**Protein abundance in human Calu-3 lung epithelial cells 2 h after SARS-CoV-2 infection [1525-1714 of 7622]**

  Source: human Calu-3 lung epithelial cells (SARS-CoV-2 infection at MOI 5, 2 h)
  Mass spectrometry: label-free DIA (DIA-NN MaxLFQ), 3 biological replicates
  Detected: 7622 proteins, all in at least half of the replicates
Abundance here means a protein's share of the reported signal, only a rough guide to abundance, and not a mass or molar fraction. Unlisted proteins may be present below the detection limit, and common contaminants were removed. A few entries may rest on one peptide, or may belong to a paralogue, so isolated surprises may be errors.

{"Rank": 1525, "Symbol": "STRBP", "Name": "Spermatid perinuclear RNA-binding protein", "Amount (ppm)": 100}
{"Rank": 1526, "Symbol": "TWF1", "Name": "Twinfilin-1", "Amount (ppm)": 100}
{"Rank": 1527, "Symbol": "DNAJC9", "Name": "DnaJ homolog subfamily C member 9", "Amount (ppm)": 100}
{"Rank": 1528, "Symbol": "GMDS", "Name": "GDP-mannose 4,6 dehydratase", "Amount (ppm)": 100}
{"Rank": 1529, "Symbol": "NDUFAB1", "Name": "Acyl carrier protein, mitochondrial", "Amount (ppm)": 99}
{"Rank": 1530, "Symbol": "OPA1", "Name": "Dynamin-like GTPase OPA1, mitochondrial", "Amount (ppm)": 99}
{"Rank": 1531, "Symbol": "NDUFA10", "Name": "NADH dehydrogenase [ubiquinone] 1 alpha subcomplex subunit 10, mitochondrial", "Amount (ppm)": 99}
{"Rank": 1532, "Symbol": "DECR2", "Name": "Peroxisomal 2,4-dienoyl-CoA reductase [(3E)-enoyl-CoA-producing]", "Amount (ppm)": 99}
{"Rank": 1533, "Symbol": "PFDN1", "Name": "Prefoldin subunit 1", "Amount (ppm)": 99}
{"Rank": 1534, "Symbol": "SCAMP2", "Name": "Secretory carrier-associated membrane protein 2", "Amount (ppm)": 99}
{"Rank": 1535, "Symbol": "THUMPD1", "Name": "THUMP domain-containing protein 1", "Amount (ppm)": 99}
{"Rank": 1536, "Symbol": "ACO1", "Name": "Cytoplasmic aconitate hydratase", "Amount (ppm)": 99}
{"Rank": 1537, "Symbol": "FHL2", "Name": "Four and a half LIM domains protein 2", "Amount (ppm)": 99}
{"Rank": 1538, "Symbol": "ABCF2", "Name": "ATP-binding cassette sub-family F member 2", "Amount (ppm)": 99}
{"Rank": 1539, "Symbol": "RAB25", "Name": "Ras-related protein Rab-25", "Amount (ppm)": 99}
{"Rank": 1540, "Symbol": "EBNA1BP2", "Name": "Probable rRNA-processing protein EBP2", "Amount (ppm)": 99}
{"Rank": 1541, "Symbol": "MRPL58", "Name": "Large ribosomal subunit protein mL62", "Amount (ppm)": 98}
{"Rank": 1542, "Symbol": "MYCBP", "Name": "c-Myc-binding protein", "Amount (ppm)": 98}
{"Rank": 1543, "Symbol": "CLMN", "Name": "Calmin", "Amount (ppm)": 98}
{"Rank": 1544, "Symbol": "GBA1", "Name": "Lysosomal acid glucosylceramidase", "Amount (ppm)": 98}
{"Rank": 1545, "Symbol": "LUC7L3", "Name": "Luc7-like protein 3", "Amount (ppm)": 98}
{"Rank": 1546, "Symbol": "SART3", "Name": "Spliceosome associated factor 3, U4/U6 recycling protein", "Amount (ppm)": 98}
{"Rank": 1547, "Symbol": "PDZK1IP1", "Name": "PDZK1-interacting protein 1", "Amount (ppm)": 98}
{"Rank": 1548, "Symbol": "DUSP3", "Name": "Dual specificity protein phosphatase 3", "Amount (ppm)": 97}
{"Rank": 1549, "Symbol": "DYNC1LI1", "Name": "Cytoplasmic dynein 1 light intermediate chain 1", "Amount (ppm)": 97}
{"Rank": 1550, "Symbol": "CFB", "Name": "Complement factor B", "Amount (ppm)": 97}
{"Rank": 1551, "Symbol": "PML", "Name": "Protein PML", "Amount (ppm)": 97}
{"Rank": 1552, "Symbol": "RP2", "Name": "Protein XRP2", "Amount (ppm)": 97}
{"Rank": 1553, "Symbol": "OAT", "Name": "Ornithine aminotransferase, mitochondrial", "Amount (ppm)": 97}
{"Rank": 1554, "Symbol": "NEU1", "Name": "Sialidase-1", "Amount (ppm)": 97}
{"Rank": 1555, "Symbol": "CSTF3", "Name": "Cleavage stimulation factor subunit 3", "Amount (ppm)": 97}
{"Rank": 1556, "Symbol": "GPAA1", "Name": "GPI-anchor transamidase component GPAA1", "Amount (ppm)": 97}
{"Rank": 1557, "Symbol": "CAPS", "Name": "Calcyphosin", "Amount (ppm)": 97}
{"Rank": 1558, "Symbol": "SCAMP3", "Name": "Secretory carrier-associated membrane protein 3", "Amount (ppm)": 97}
{"Rank": 1559, "Symbol": "GIPC1", "Name": "PDZ domain-containing protein GIPC1", "Amount (ppm)": 97}
{"Rank": 1560, "Symbol": "ALDH6A1", "Name": "Methylmalonate-semialdehyde/malonate-semialdehyde dehydrogenase [acylating], mitochondrial", "Amount (ppm)": 96}
{"Rank": 1561, "Symbol": "PHLDA2", "Name": "Pleckstrin homology-like domain family A member 2", "Amount (ppm)": 96}
{"Rank": 1562, "Symbol": "ITGA6", "Name": "Integrin alpha-6", "Amount (ppm)": 96}
{"Rank": 1563, "Symbol": "NOP2", "Name": "28S rRNA (cytosine(4447)-C(5))-methyltransferase", "Amount (ppm)": 96}
{"Rank": 1564, "Symbol": "ABHD14B", "Name": "Putative protein-lysine deacylase ABHD14B", "Amount (ppm)": 96}
{"Rank": 1565, "Symbol": "UBQLN2", "Name": "Ubiquilin-2", "Amount (ppm)": 96}
{"Rank": 1566, "Symbol": "RAB5B", "Name": "Ras-related protein Rab-5B", "Amount (ppm)": 96}
{"Rank": 1567, "Symbol": "KIF13B", "Name": "Kinesin-like protein KIF13B", "Amount (ppm)": 96}
{"Rank": 1568, "Symbol": "NCLN", "Name": "BOS complex subunit NCLN", "Amount (ppm)": 96}
{"Rank": 1569, "Symbol": "AP3B1", "Name": "AP-3 complex subunit beta-1", "Amount (ppm)": 96}
{"Rank": 1570, "Symbol": "GCSH", "Name": "Glycine cleavage system H protein, mitochondrial", "Amount (ppm)": 96}
{"Rank": 1571, "Symbol": "PAK4", "Name": "Serine/threonine-protein kinase PAK 4", "Amount (ppm)": 96}
{"Rank": 1572, "Symbol": "C8orf82", "Name": "UPF0598 protein C8orf82", "Amount (ppm)": 96}
{"Rank": 1573, "Symbol": "TTC1", "Name": "Tetratricopeptide repeat protein 1", "Amount (ppm)": 96}
{"Rank": 1574, "Symbol": "SKIC8", "Name": "Superkiller complex protein 8", "Amount (ppm)": 96}
{"Rank": 1575, "Symbol": "PCDHGA4", "Name": "Protocadherin gamma-A4", "Amount (ppm)": 96}
{"Rank": 1576, "Symbol": "SPAG9", "Name": "C-Jun-amino-terminal kinase-interacting protein 4", "Amount (ppm)": 95}
{"Rank": 1577, "Symbol": "ACSL1", "Name": "Long-chain-fatty-acid--CoA ligase 1", "Amount (ppm)": 95}
{"Rank": 1578, "Symbol": "NMI", "Name": "N-myc-interactor", "Amount (ppm)": 95}
{"Rank": 1579, "Symbol": "IMP3", "Name": "U3 small nucleolar ribonucleoprotein protein IMP3", "Amount (ppm)": 95}
{"Rank": 1580, "Symbol": "GOLPH3L", "Name": "Golgi phosphoprotein 3-like", "Amount (ppm)": 95}
{"Rank": 1581, "Symbol": "ATP6V1B2", "Name": "V-type proton ATPase subunit B, brain isoform", "Amount (ppm)": 95}
{"Rank": 1582, "Symbol": "EHHADH", "Name": "Peroxisomal bifunctional enzyme", "Amount (ppm)": 95}
{"Rank": 1583, "Symbol": "GMPPB", "Name": "Mannose-1-phosphate guanylyltransferase catalytic subunit beta", "Amount (ppm)": 95}
{"Rank": 1584, "Symbol": "STARD3", "Name": "StAR-related lipid transfer protein 3", "Amount (ppm)": 95}
{"Rank": 1585, "Symbol": "PYCR3", "Name": "Pyrroline-5-carboxylate reductase 3", "Amount (ppm)": 95}
{"Rank": 1586, "Symbol": "F3", "Name": "Tissue factor", "Amount (ppm)": 95}
{"Rank": 1587, "Symbol": "MRPL38", "Name": "Large ribosomal subunit protein mL38", "Amount (ppm)": 95}
{"Rank": 1588, "Symbol": "PTGES2", "Name": "Prostaglandin E synthase 2", "Amount (ppm)": 95}
{"Rank": 1589, "Symbol": "ARFGAP1", "Name": "ADP-ribosylation factor GTPase-activating protein 1", "Amount (ppm)": 95}
{"Rank": 1590, "Symbol": "PITRM1", "Name": "Presequence protease, mitochondrial", "Amount (ppm)": 95}
{"Rank": 1591, "Symbol": "MRPL13", "Name": "Large ribosomal subunit protein uL13m", "Amount (ppm)": 95}
{"Rank": 1592, "Symbol": "GCLC", "Name": "Glutamate--cysteine ligase catalytic subunit", "Amount (ppm)": 94}
{"Rank": 1593, "Symbol": "DAP3", "Name": "Small ribosomal subunit protein mS29", "Amount (ppm)": 94}
{"Rank": 1594, "Symbol": "P4HA1", "Name": "Prolyl 4-hydroxylase subunit alpha-1", "Amount (ppm)": 94}
{"Rank": 1595, "Symbol": "YTHDF1", "Name": "YTH domain-containing family protein 1", "Amount (ppm)": 94}
{"Rank": 1596, "Symbol": "TMEM106B", "Name": "Transmembrane protein 106B", "Amount (ppm)": 94}
{"Rank": 1597, "Symbol": "NDUFB6", "Name": "NADH dehydrogenase [ubiquinone] 1 beta subcomplex subunit 6", "Amount (ppm)": 94}
{"Rank": 1598, "Symbol": "B2M", "Name": "Beta-2-microglobulin", "Amount (ppm)": 94}
{"Rank": 1599, "Symbol": "CHMP3", "Name": "Charged multivesicular body protein 3", "Amount (ppm)": 94}
{"Rank": 1600, "Symbol": "SMAP1", "Name": "Stromal membrane-associated protein 1", "Amount (ppm)": 94}
{"Rank": 1601, "Symbol": "STK26", "Name": "Serine/threonine-protein kinase 26", "Amount (ppm)": 94}
{"Rank": 1602, "Symbol": "AGPAT1", "Name": "1-acyl-sn-glycerol-3-phosphate acyltransferase alpha", "Amount (ppm)": 94}
{"Rank": 1603, "Symbol": "ATP2C1", "Name": "Calcium-transporting ATPase type 2C member 1", "Amount (ppm)": 93}
{"Rank": 1604, "Symbol": "SLC39A11", "Name": "Zinc transporter ZIP11", "Amount (ppm)": 93}
{"Rank": 1605, "Symbol": "ADSL", "Name": "Adenylosuccinate lyase", "Amount (ppm)": 93}
{"Rank": 1606, "Symbol": "CCDC47", "Name": "PAT complex subunit CCDC47", "Amount (ppm)": 93}
{"Rank": 1607, "Symbol": "ARPC5L", "Name": "Actin-related protein 2/3 complex subunit 5-like protein", "Amount (ppm)": 93}
{"Rank": 1608, "Symbol": "RPL7L1", "Name": "Ribosomal protein uL30-like", "Amount (ppm)": 93}
{"Rank": 1609, "Symbol": "IPO9", "Name": "Importin-9", "Amount (ppm)": 93}
{"Rank": 1610, "Symbol": "TRIO", "Name": "Triple functional domain protein", "Amount (ppm)": 93}
{"Rank": 1611, "Symbol": "PRKCI", "Name": "Protein kinase C iota type", "Amount (ppm)": 93}
{"Rank": 1612, "Symbol": "SMC1A", "Name": "Structural maintenance of chromosomes protein 1A", "Amount (ppm)": 93}
{"Rank": 1613, "Symbol": "ISOC2", "Name": "Isochorismatase domain-containing protein 2", "Amount (ppm)": 93}
{"Rank": 1614, "Symbol": "UQCRB", "Name": "Cytochrome b-c1 complex subunit 7", "Amount (ppm)": 93}
{"Rank": 1615, "Symbol": "PMVK", "Name": "Phosphomevalonate kinase", "Amount (ppm)": 93}
{"Rank": 1616, "Symbol": "PLCH1", "Name": "1-phosphatidylinositol 4,5-bisphosphate phosphodiesterase eta-1", "Amount (ppm)": 93}
{"Rank": 1617, "Symbol": "AP3S1", "Name": "AP-3 complex subunit sigma-1", "Amount (ppm)": 92}
{"Rank": 1618, "Symbol": "EHD1", "Name": "EH domain-containing protein 1", "Amount (ppm)": 92}
{"Rank": 1619, "Symbol": "NUP50", "Name": "Nuclear pore complex protein Nup50", "Amount (ppm)": 92}
{"Rank": 1620, "Symbol": "MYO1D", "Name": "Unconventional myosin-Id", "Amount (ppm)": 92}
{"Rank": 1621, "Symbol": "CNOT1", "Name": "CCR4-NOT transcription complex subunit 1", "Amount (ppm)": 92}
{"Rank": 1622, "Symbol": "DNAJC8", "Name": "DnaJ homolog subfamily C member 8", "Amount (ppm)": 92}
{"Rank": 1623, "Symbol": "RBBP7", "Name": "Histone-binding protein RBBP7", "Amount (ppm)": 92}
{"Rank": 1624, "Symbol": "NDUFS7", "Name": "NADH dehydrogenase [ubiquinone] iron-sulfur protein 7, mitochondrial", "Amount (ppm)": 92}
{"Rank": 1625, "Symbol": "INTS10", "Name": "Integrator complex subunit 10", "Amount (ppm)": 92}
{"Rank": 1626, "Symbol": "FKBP9", "Name": "Peptidyl-prolyl cis-trans isomerase FKBP9", "Amount (ppm)": 91}
{"Rank": 1627, "Symbol": "NAGK", "Name": "N-acetyl-D-glucosamine kinase", "Amount (ppm)": 91}
{"Rank": 1628, "Symbol": "PRKAA1", "Name": "5'-AMP-activated protein kinase catalytic subunit alpha-1", "Amount (ppm)": 91}
{"Rank": 1629, "Symbol": "SBDS", "Name": "Ribosome maturation protein SBDS", "Amount (ppm)": 91}
{"Rank": 1630, "Symbol": "WDR11", "Name": "WD repeat-containing protein 11", "Amount (ppm)": 91}
{"Rank": 1631, "Symbol": "SFXN3", "Name": "Sideroflexin-3", "Amount (ppm)": 91}
{"Rank": 1632, "Symbol": "PRPF4", "Name": "U4/U6 small nuclear ribonucleoprotein Prp4", "Amount (ppm)": 91}
{"Rank": 1633, "Symbol": "PSMD10", "Name": "26S proteasome non-ATPase regulatory subunit 10", "Amount (ppm)": 91}
{"Rank": 1634, "Symbol": "PPP2R5D", "Name": "Serine/threonine-protein phosphatase 2A 56 kDa regulatory subunit delta isoform", "Amount (ppm)": 91}
{"Rank": 1635, "Symbol": "ZC3HAV1", "Name": "Zinc finger CCCH-type antiviral protein 1", "Amount (ppm)": 91}
{"Rank": 1636, "Symbol": "PARD6B", "Name": "Partitioning defective 6 homolog beta", "Amount (ppm)": 91}
{"Rank": 1637, "Symbol": "ACIN1", "Name": "Apoptotic chromatin condensation inducer in the nucleus", "Amount (ppm)": 91}
{"Rank": 1638, "Symbol": "KPNA6", "Name": "Importin subunit alpha-7", "Amount (ppm)": 90}
{"Rank": 1639, "Symbol": "SLC25A22", "Name": "Mitochondrial glutamate carrier 1", "Amount (ppm)": 90}
{"Rank": 1640, "Symbol": "PYM1", "Name": "Partner of Y14 and mago", "Amount (ppm)": 90}
{"Rank": 1641, "Symbol": "LYPLA2", "Name": "Acyl-protein thioesterase 2", "Amount (ppm)": 90}
{"Rank": 1642, "Symbol": "SYVN1", "Name": "E3 ubiquitin-protein ligase synoviolin", "Amount (ppm)": 90}
{"Rank": 1643, "Symbol": "CSNK1A1", "Name": "Casein kinase I isoform alpha", "Amount (ppm)": 90}
{"Rank": 1644, "Symbol": "IDH3G", "Name": "Isocitrate dehydrogenase [NAD] subunit gamma, mitochondrial", "Amount (ppm)": 90}
{"Rank": 1645, "Symbol": "GPHN", "Name": "Gephyrin", "Amount (ppm)": 90}
{"Rank": 1646, "Symbol": "SQLE", "Name": "Squalene monooxygenase", "Amount (ppm)": 90}
{"Rank": 1647, "Symbol": "CRIP2", "Name": "Cysteine-rich protein 2", "Amount (ppm)": 90}
{"Rank": 1648, "Symbol": "NHP2", "Name": "H/ACA ribonucleoprotein complex subunit 2", "Amount (ppm)": 90}
{"Rank": 1649, "Symbol": "MRPS34", "Name": "Small ribosomal subunit protein mS34", "Amount (ppm)": 90}
{"Rank": 1650, "Symbol": "RAE1", "Name": "mRNA export factor RAE1", "Amount (ppm)": 90}
{"Rank": 1651, "Symbol": "PTER", "Name": "N-acetyltaurine hydrolase", "Amount (ppm)": 89}
{"Rank": 1652, "Symbol": "UPF1", "Name": "Regulator of nonsense transcripts 1", "Amount (ppm)": 89}
{"Rank": 1653, "Symbol": "PRRC2C", "Name": "Protein PRRC2C", "Amount (ppm)": 89}
{"Rank": 1654, "Symbol": "IGF2R", "Name": "Cation-independent mannose-6-phosphate receptor", "Amount (ppm)": 89}
{"Rank": 1655, "Symbol": "GRB2", "Name": "Growth factor receptor-bound protein 2", "Amount (ppm)": 89}
{"Rank": 1656, "Symbol": "MRPL24", "Name": "Large ribosomal subunit protein uL24m", "Amount (ppm)": 89}
{"Rank": 1657, "Symbol": "LIMA1", "Name": "LIM domain and actin-binding protein 1", "Amount (ppm)": 89}
{"Rank": 1658, "Symbol": "CISD2", "Name": "CDGSH iron-sulfur domain-containing protein 2", "Amount (ppm)": 89}
{"Rank": 1659, "Symbol": "IPO4", "Name": "Importin-4", "Amount (ppm)": 89}
{"Rank": 1660, "Symbol": "MRPL16", "Name": "Large ribosomal subunit protein uL16m", "Amount (ppm)": 89}
{"Rank": 1661, "Symbol": "PRPF40A", "Name": "Pre-mRNA-processing factor 40 homolog A", "Amount (ppm)": 89}
{"Rank": 1662, "Symbol": "GNB1", "Name": "Guanine nucleotide-binding protein G(I)/G(S)/G(T) subunit beta-1", "Amount (ppm)": 89}
{"Rank": 1663, "Symbol": "IDE", "Name": "Insulin-degrading enzyme", "Amount (ppm)": 88}
{"Rank": 1664, "Symbol": "CBX1", "Name": "Chromobox protein homolog 1", "Amount (ppm)": 88}
{"Rank": 1665, "Symbol": "ABHD16A", "Name": "Phosphatidylserine lipase ABHD16A", "Amount (ppm)": 88}
{"Rank": 1666, "Symbol": "POLR2C", "Name": "DNA-directed RNA polymerase II subunit RPB3", "Amount (ppm)": 88}
{"Rank": 1667, "Symbol": "MACROH2A2", "Name": "Core histone macro-H2A.2", "Amount (ppm)": 88}
{"Rank": 1668, "Symbol": "ATP1B3", "Name": "Sodium/potassium-transporting ATPase subunit beta-3", "Amount (ppm)": 88}
{"Rank": 1669, "Symbol": "LANCL1", "Name": "Glutathione S-transferase LANCL1", "Amount (ppm)": 88}
{"Rank": 1670, "Symbol": "MRPL23", "Name": "Large ribosomal subunit protein uL23m", "Amount (ppm)": 88}
{"Rank": 1671, "Symbol": "NOLC1", "Name": "Nucleolar and coiled-body phosphoprotein 1", "Amount (ppm)": 88}
{"Rank": 1672, "Symbol": "RNMT", "Name": "mRNA cap guanine-N(7) methyltransferase", "Amount (ppm)": 88}
{"Rank": 1673, "Symbol": "ANKRD22", "Name": "Ankyrin repeat domain-containing protein 22", "Amount (ppm)": 88}
{"Rank": 1674, "Symbol": "FAF1", "Name": "FAS-associated factor 1", "Amount (ppm)": 88}
{"Rank": 1675, "Symbol": "RETREG3", "Name": "Reticulophagy regulator 3", "Amount (ppm)": 88}
{"Rank": 1676, "Symbol": "CYP51A1", "Name": "Lanosterol 14-alpha demethylase", "Amount (ppm)": 88}
{"Rank": 1677, "Symbol": "UFL1", "Name": "E3 UFM1-protein ligase 1", "Amount (ppm)": 88}
{"Rank": 1678, "Symbol": "ERGIC3", "Name": "Endoplasmic reticulum-Golgi intermediate compartment protein 3", "Amount (ppm)": 88}
{"Rank": 1679, "Symbol": "FAH", "Name": "Fumarylacetoacetase", "Amount (ppm)": 88}
{"Rank": 1680, "Symbol": "GRSF1", "Name": "G-rich sequence factor 1", "Amount (ppm)": 88}
{"Rank": 1681, "Symbol": "MACROD1", "Name": "ADP-ribose glycohydrolase MACROD1", "Amount (ppm)": 88}
{"Rank": 1682, "Symbol": "SRC", "Name": "Proto-oncogene tyrosine-protein kinase Src", "Amount (ppm)": 87}
{"Rank": 1683, "Symbol": "MRPS22", "Name": "Small ribosomal subunit protein mS22", "Amount (ppm)": 87}
{"Rank": 1684, "Symbol": "AP3M1", "Name": "AP-3 complex subunit mu-1", "Amount (ppm)": 87}
{"Rank": 1685, "Symbol": "C1orf167", "Name": "Uncharacterized protein C1orf167", "Amount (ppm)": 87}
{"Rank": 1686, "Symbol": "DNAAF5", "Name": "Dynein axonemal assembly factor 5", "Amount (ppm)": 87}
{"Rank": 1687, "Symbol": "MRPL3", "Name": "Large ribosomal subunit protein uL3m", "Amount (ppm)": 87}
{"Rank": 1688, "Symbol": "PDCD10", "Name": "Programmed cell death protein 10", "Amount (ppm)": 87}
{"Rank": 1689, "Symbol": "NXF1", "Name": "Nuclear RNA export factor 1", "Amount (ppm)": 87}
{"Rank": 1690, "Symbol": "SAMHD1", "Name": "Deoxynucleoside triphosphate triphosphohydrolase SAMHD1", "Amount (ppm)": 87}
{"Rank": 1691, "Symbol": "ATP6V1G1", "Name": "V-type proton ATPase subunit G 1", "Amount (ppm)": 87}
{"Rank": 1692, "Symbol": "WDR77", "Name": "Methylosome protein WDR77", "Amount (ppm)": 87}
{"Rank": 1693, "Symbol": "AGK", "Name": "Acylglycerol kinase, mitochondrial", "Amount (ppm)": 87}
{"Rank": 1694, "Symbol": "GHITM", "Name": "Growth hormone-inducible transmembrane protein", "Amount (ppm)": 87}
{"Rank": 1695, "Symbol": "SEC13", "Name": "Protein SEC13 homolog", "Amount (ppm)": 87}
{"Rank": 1696, "Symbol": "CHD4", "Name": "Chromodomain-helicase-DNA-binding protein 4", "Amount (ppm)": 87}
{"Rank": 1697, "Symbol": "TMX3", "Name": "Protein disulfide-isomerase TMX3", "Amount (ppm)": 87}
{"Rank": 1698, "Symbol": "WDR6", "Name": "tRNA (34-2'-O)-methyltransferase regulator WDR6", "Amount (ppm)": 87}
{"Rank": 1699, "Symbol": "EMG1", "Name": "Ribosomal RNA small subunit methyltransferase NEP1", "Amount (ppm)": 86}
{"Rank": 1700, "Symbol": "MPC2", "Name": "Mitochondrial pyruvate carrier 2", "Amount (ppm)": 86}
{"Rank": 1701, "Symbol": "PFKL", "Name": "ATP-dependent 6-phosphofructokinase, liver type", "Amount (ppm)": 86}
{"Rank": 1702, "Symbol": "UBE2D1", "Name": "Ubiquitin-conjugating enzyme E2 D1", "Amount (ppm)": 86}
{"Rank": 1703, "Symbol": "PUS1", "Name": "Pseudouridylate synthase 1 homolog", "Amount (ppm)": 86}
{"Rank": 1704, "Symbol": "HTATSF1", "Name": "17S U2 SnRNP complex component HTATSF1", "Amount (ppm)": 86}
{"Rank": 1705, "Symbol": "SELENOT", "Name": "Thioredoxin reductase-like selenoprotein T", "Amount (ppm)": 86}
{"Rank": 1706, "Symbol": "HID1", "Name": "Protein HID1", "Amount (ppm)": 86}
{"Rank": 1707, "Symbol": "PKP2", "Name": "Plakophilin-2", "Amount (ppm)": 86}
{"Rank": 1708, "Symbol": "GPS1", "Name": "COP9 signalosome complex subunit 1", "Amount (ppm)": 86}
{"Rank": 1709, "Symbol": "RO60", "Name": "RNA-binding protein RO60", "Amount (ppm)": 86}
{"Rank": 1710, "Symbol": "CXADR", "Name": "Coxsackievirus and adenovirus receptor", "Amount (ppm)": 86}
{"Rank": 1711, "Symbol": "PPIH", "Name": "Peptidyl-prolyl cis-trans isomerase H", "Amount (ppm)": 86}
{"Rank": 1712, "Symbol": "ZNRD2", "Name": "Protein ZNRD2", "Amount (ppm)": 86}
{"Rank": 1713, "Symbol": "IGFBP3", "Name": "Insulin-like growth factor-binding protein 3", "Amount (ppm)": 86}
{"Rank": 1714, "Symbol": "KPNA4", "Name": "Importin subunit alpha-3", "Amount (ppm)": 86}